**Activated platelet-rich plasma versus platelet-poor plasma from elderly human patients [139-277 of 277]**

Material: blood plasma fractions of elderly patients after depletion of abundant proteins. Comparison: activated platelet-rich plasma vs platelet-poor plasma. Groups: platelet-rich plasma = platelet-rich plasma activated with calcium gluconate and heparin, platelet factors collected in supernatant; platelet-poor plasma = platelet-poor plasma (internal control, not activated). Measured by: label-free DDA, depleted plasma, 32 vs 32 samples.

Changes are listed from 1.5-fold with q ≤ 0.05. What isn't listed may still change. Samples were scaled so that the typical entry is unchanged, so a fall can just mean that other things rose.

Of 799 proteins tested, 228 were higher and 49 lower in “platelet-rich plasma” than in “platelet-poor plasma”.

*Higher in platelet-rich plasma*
- SELP (P-selectin): 8.9×
- HSPA1B (Heat shock 70 kDa protein 1B): 8.7×
- EIF5A (Eukaryotic translation initiation factor 5A-1): 8.7×
- ACTN4 (Alpha-actinin-4): 8.5×
- ARPC1B (Actin-related protein 2/3 complex subunit 1B): 8×
- YWHAE (14-3-3 protein epsilon): 8×
- FKBP3 (Peptidyl-prolyl cis-trans isomerase FKBP3): 8×
- MMRN1 (Multimerin-1): 7.9×
- CTSG (Cathepsin G): 7.7×
- INF2 (Inverted formin-2): 7.6×
- MAPRE1 (Microtubule-associated protein RP/EB family member 1): 7.6×
- CAPNS1 (Calpain small subunit 1): 7.5×
- GDI1 (Rab GDP dissociation inhibitor alpha): 7.4×
- PSMA7 (Proteasome subunit alpha type-7): 7.4×
- SERPINB6 (Serpin B6): 7.3×
- FERMT3 (Fermitin family homolog 3): 7.3×
- SERPINE1 (Plasminogen activator inhibitor 1): 7.2×
- ESD (S-formylglutathione hydrolase): 7.2×
- KIF2A (Kinesin-like protein KIF2A): 7×
- ENO1 (Alpha-enolase): 6.9×
- LRRFIP1 (Leucine-rich repeat flightless-interacting protein 1): 6.9×
- BLVRB (Flavin reductase (NADPH)): 6.8×
- VASP (Vasodilator-stimulated phosphoprotein): 6.3×
- DIAPH1 (Protein diaphanous homolog 1): 6.1×
- LGALSL (Galectin-related protein): 6.1×
- PRDX2 (Peroxiredoxin-2): 6.1×
- HSP90AA1 (Heat shock protein HSP 90-alpha): 6×
- TMOD3 (Tropomodulin-3): 5.9×
- FABP5 (Fatty acid-binding protein 5): 5.9×
- TWF2 (Twinfilin-2): 5.9×
- CA2 (Carbonic anhydrase 2): 5.7×
- RGS18 (Regulator of G-protein signaling 18): 5.7×
- DDT (D-dopachrome decarboxylase): 5.6×
- TLN1 (Talin-1): 5.5×
- UBE2L5 (Ubiquitin-conjugating enzyme E2 L5): 5.2×
- CAPZA2 (F-actin-capping protein subunit alpha-2): 5.2×
- LDHB (L-lactate dehydrogenase B chain): 5.2×
- RAD23B (UV excision repair protein RAD23 homolog B): 5.1×
- EHD3 (EH domain-containing protein 3): 5.1×
- ARPC2 (Actin-related protein 2/3 complex subunit 2): 5.1×
- APP (Amyloid-beta precursor protein): 5×
- YWHAQ (14-3-3 protein theta): 5×
- MYLK (Myosin light chain kinase, smooth muscle): 4.9×
- ALDOC (Fructose-bisphosphate aldolase C): 4.9×
- STOM (Stomatin): 4.7×
- SEPTIN6 (Septin-6): 4.6×
- CUTA (Protein CutA): 4.6×
- TJP2 (Tight junction protein 2): 4.5×
- TBCB (Tubulin-folding cofactor B): 4.5×
- ACTBL2 (Beta-actin-like protein 2): 4.3×
- NENF (Neudesin): 4.2×
- DMTN (Dematin): 4.2×
- HBB (Hemoglobin subunit beta): 4.2×
- ME1 (NADP-dependent malic enzyme): 4.2×
- STX7 (Syntaxin-7): 4.1×
- HBA1 (Hemoglobin subunit alpha): 4.1×
- PNP (Purine nucleoside phosphorylase): 4×
- GP1BA (Platelet glycoprotein Ib alpha chain): 3.9×
- EHD1 (EH domain-containing protein 1): 3.9×
- ELOB (Elongin-B): 3.8×
- PDLIM5 (PDZ and LIM domain protein 5): 3.8×
- SH3BGRL (Adapter SH3BGRL): 3.7×
- PACSIN2 (Protein kinase C and casein kinase substrate in neurons protein 2): 3.7×
- CZIB (CXXC motif containing zinc binding protein): 3.7×
- PSMA5 (Proteasome subunit alpha type-5): 3.6×
- CLIC1 (Chloride intracellular channel protein 1): 3.5×
- RGS10 (Regulator of G-protein signaling 10): 3.5×
- MSN (Moesin): 3.5×
- CALR (Calreticulin): 3.5×
- SEPTIN7 (Septin-7): 3.4×
- PSMB8 (Proteasome subunit beta type-8): 3.4×
- PFDN2 (Prefoldin subunit 2): 3.4×
- GSS (Glutathione synthetase): 3.3×
- PDIA3 (Protein disulfide-isomerase A3): 3.3×
- EEF1B2 (Elongation factor 1-beta): 3.3×
- CAT (Catalase): 3.3×
- OTUB1 (Ubiquitin thioesterase OTUB1): 3.3×
- TBCA (Tubulin-specific chaperone A): 3.3×
- CALU (Calumenin): 3.2×
- CRKL (Crk-like protein): 3.2×
- HSP90AB1 (Heat shock protein HSP 90-beta): 3.1×
- PSMB1 (Proteasome subunit beta type-1): 3.1×
- TPD52L2 (Tumor protein D54): 3×
- HSP90B1 (Endoplasmin): 3×
- EEF1G (Elongation factor 1-gamma): 2.9×
- GMFG (Glia maturation factor gamma): 2.9×
- PAFAH1B1 (Platelet-activating factor acetylhydrolase IB subunit beta): 2.8×
- TKT (Transketolase): 2.7×
- EMD (Emerin): 2.7×
- GPI (Glucose-6-phosphate isomerase): 2.7×
- SOD2 (Superoxide dismutase [Mn], mitochondrial): 2.7×
- IQGAP2 (Ras GTPase-activating-like protein IQGAP2): 2.7×
- TPM1 (Tropomyosin alpha-1 chain): 2.6×
- S100A9 (Protein S100-A9): 2.6×
- MYL12B (Myosin regulatory light chain 12B): 2.6×
- PDE5A (cGMP-specific 3',5'-cyclic phosphodiesterase): 2.6×
- RSU1 (Ras suppressor protein 1): 2.6×
- PRKCSH (Glucosidase 2 subunit beta): 2.6×
- BID (BH3-interacting domain death agonist): 2.6×
- GSR (Glutathione reductase, mitochondrial): 2.5×
- ITGA2B (Integrin alpha-IIb): 2.5×
- PLEC (Plectin): 2.4×
- RANBP1 (Ran-specific GTPase-activating protein): 2.4×
- DBI (Acyl-CoA-binding protein): 2.4×
- HSPA5 (Endoplasmic reticulum chaperone BiP): 2.4×
- PTPN6 (Tyrosine-protein phosphatase non-receptor type 6): 2.4×
- CSTB (Cystatin-B): 2.3×
- LTA4H (Leukotriene A-4 hydrolase): 2.3×
- LGALS3 (Galectin-3): 2.2×
- ARHGDIA (Rho GDP-dissociation inhibitor 1): 2.2×
- STRAP (Serine-threonine kinase receptor-associated protein): 2.1×
- ENO2 (Gamma-enolase): 2.1×
- LAP3 (Cytosol aminopeptidase): 2.1×
- CACNA2D1 (Voltage-dependent calcium channel subunit alpha-2/delta-1): 2×
- F13A1 (Coagulation factor XIII A chain): 2×
- TIMP1 (Metalloproteinase inhibitor 1): 2×
- S100A8 (Protein S100-A8): 1.9×
- PARK7 (Parkinson disease protein 7): 1.9×
- FAH (Fumarylacetoacetase): 1.9×
- PSME1 (Proteasome activator complex subunit 1): 1.9×
- ERP29 (Endoplasmic reticulum resident protein 29): 1.8×
- NAP1L4 (Nucleosome assembly protein 1-like 4): 1.8×
- STXBP2 (Syntaxin-binding protein 2): 1.8×
- RGCC (Regulator of cell cycle RGCC): 1.8×
- TGFB1 (Transforming growth factor beta-1 proprotein): 1.8×
- NME2 (Nucleoside diphosphate kinase B): 1.8×
- PA2G4 (Proliferation-associated protein 2G4): 1.8×
- GRB2 (Growth factor receptor-bound protein 2): 1.8×
- NUDC (Nuclear migration protein nudC): 1.8×
- SPARC (SPARC): 1.7×
- XPNPEP1 (Xaa-Pro aminopeptidase 1): 1.6×
- THBS1 (Thrombospondin-1): 1.6×
- ANXA7 (Annexin A7): 1.6×
- SNAP23 (Synaptosomal-associated protein 23): 1.6×
- LGALS1 (Galectin-1): 1.6×
- DCTN2 (Dynactin subunit 2): 1.6×
- KIT (Mast/stem cell growth factor receptor Kit): 1.6×
- CCT7 (T-complex protein 1 subunit eta): 1.5×
- STIM1 (Stromal interaction molecule 1): 1.5×